**SLC1A6, Excitatory amino acid transporter 4, Homo sapiens**

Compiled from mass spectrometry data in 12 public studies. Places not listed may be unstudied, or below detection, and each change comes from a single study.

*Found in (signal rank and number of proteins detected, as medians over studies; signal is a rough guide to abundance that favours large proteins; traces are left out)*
* Purkinje cells: rank 390 of 3400 (1 study)
* cerebellum: rank 900 of 3700 (5 studies, 150 to 1200)
* frontal cortex: rank 2300 of 5300 (2 studies, 1900 to 2600)
* parietal cortex: rank 2200 of 3700 (1 study)
* MDA-MB-468 cells: rank 4900 of 11000 (1 study)
* iPSC-derived dopaminergic neurons: rank 5400 of 8800 (1 study)

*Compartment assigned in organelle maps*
* plasma membrane: iNeurons

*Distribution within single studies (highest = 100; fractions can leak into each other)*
* thyroid cancer cells 100, pleura cancer cell lines 42
* MDA-MB-468 cells 100, HCC1937 cells 13, MDA-MB-453 cells 13, BT-549 cells 13, down to SUM185PE cells 9